# VSNL1, Visinin-like protein 1, Macaca mulatta

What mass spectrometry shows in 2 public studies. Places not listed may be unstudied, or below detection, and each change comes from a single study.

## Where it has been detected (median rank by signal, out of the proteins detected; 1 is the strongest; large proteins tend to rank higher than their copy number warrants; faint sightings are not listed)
entorhinal cortex; #29 of 1300 (1 study)
primary visual cortex; #38 of 1200 (1 study)
dorsolateral prefrontal cortex; #44 of 1100 (1 study)
supramarginal gyrus; #140 of 6200 (1 study)
superior temporal gyrus; #160 of 6000 (1 study)
frontal pole; #170 of 6000 (1 study)
hippocampus; #220 of 5800 (1 study)
hypothalamus; #280 of 6100 (1 study)
adrenal gland; #1800 of 7100 (1 study)
skin of back; #2300 of 5300 (1 study)
lung; #3000 of 6200 (1 study)